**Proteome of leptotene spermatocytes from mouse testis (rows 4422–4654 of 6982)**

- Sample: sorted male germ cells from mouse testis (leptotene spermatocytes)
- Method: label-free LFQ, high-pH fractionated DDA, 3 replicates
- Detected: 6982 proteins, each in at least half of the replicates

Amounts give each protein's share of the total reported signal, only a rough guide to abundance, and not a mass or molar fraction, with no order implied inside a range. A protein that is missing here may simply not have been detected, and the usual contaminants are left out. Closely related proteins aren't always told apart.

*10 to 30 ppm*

- Acot8
- Agap1
- Agtrap
- Aif1l
- Akr1b7
- Alkbh6
- Ambra1
- Anks1a
- Aoc3
- Ap1s2
- Ap4e1
- Arf2
- Arhgap32
- Arhgef12
- Atf2
- Atl1
- Atp1b3
- Atp5me
- Atpaf2
- Aurka
- B3glct
- Bank1
- Bard1
- Bbs9
- Bcl2l1
- Birc2
- Cacul1
- Carnmt1
- Ccdc62
- Ccdc73
- Cd63
- Cdca3
- Cdk16
- Cenph
- Cenpn
- Cenpt
- Cep112
- Cercam
- Chaf1b
- Chkb
- Chm
- Ckb
- Clasrp
- Coa3
- Commd1
- Commd10
- Cox19
- Ctsf
- Cyria
- Dbil5
- Dcaf10
- Dctn5
- Dctn6
- Ddah2
- Ddx11
- Dennd2b
- Dhx34
- Dnaaf4
- Dnaaf9
- Dop1b
- Dph6
- Efcab2
- Eps8
- Evl
- Fam3c
- Fbxw11
- Foxred1
- Frs2
- Get1
- Golt1b
- Gorab
- Gpatch8
- Gpr107
- Gsn
- Gspt2
- Gsta1
- Gtf3c4
- Gtpbp10
- Hacl1
- Hsd17b7
- Hsf2bp
- Ift27
- Ift70a1
- Ift88
- Impdh1
- Ing4
- Ipo13
- Irak1bp1
- Irf2bp1
- Iscu
- Kansl3
- Kdm2b
- Kmt2d
- Kptn
- Lpgat1
- Lpin3
- Lum
- Magi1
- Map2k3
- Map2k7
- Mapda
- Mapre2
- Mastl
- Mbnl3
- Mef2d
- Meig1
- Mib1
- Mis12
- Mmaa
- Mrpl14
- Mrpl27
- Mrps11
- Mrps15
- Mrps16
- Mrps21
- Mrps28
- Mtco1
- Mtmr6
- Mtnd4
- Myl9
- Myo1d
- Naa38
- Nars2
- Nceh1
- Nktr
- Nmnat1
- Noa1
- Ntpcr
- Nucb2
- Nudt16
- Nuf2
- Nufip1
- Orc6
- Otud5
- P3h1
- Pcbp3
- Pdlim1
- Pip4p1
- Pkd2
- Pld6
- Poc5
- Pomp
- Ppp1r1b
- Ptpdc1
- Q5XFZ0 UPF0711 protein C18orf21 homolog
- Q9CYI0 Protein Njmu-R1
- Rabac1
- Rbck1
- Rbm10
- Rbsn
- Rdh13
- Recql5
- Reep4
- Rex1bd
- Rigi
- Rint1
- Rptor
- Rrp15
- Rspry1
- Rtf2
- Selenoo
- Selenot
- Sh3bp5l
- Sik2
- Slc12a4
- Smarca2
- Smoktcr
- Snap47
- Sp3
- Specc1
- Sri
- Stk10
- Swt1
- Syce3
- Szt2
- Tab1
- Taco1
- Tbc1d8
- Tbcd
- Tgfbr1
- Timm29
- Tmem9b
- Tmsb4x
- Tnrc6c
- Tom1l2
- Tpm2
- Tpmt
- Trim32
- Trmt10c
- Ubap1
- Ung
- Uqcc1
- Uros
- Usp37
- Usp38
- Vamp2
- Wbp2
- Wdr41
- Wdr55
- Xpot
- Zer1
- Zfyve19
- Znf148
- Znf281
- Znf687
- Znf800

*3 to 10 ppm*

- Ap1s1
- Dag1
- Ecm1
- Elf2
- Ferry3
- Gca
- Ggact
- Gmnn
- Gstm6
- Idh2
- Kti12
- Map7
- Mdm1
- Mex3d
- Ovca2
- Pacsin3
- Phf20
- Q9D454 Uncharacterized protein CXorf49 homolog
- Rad54l2
- Rdh14
- Rmi2
- Rsc1a1
- Sp1
- Taf1c
- Tmem256
- Tnc
- Usp10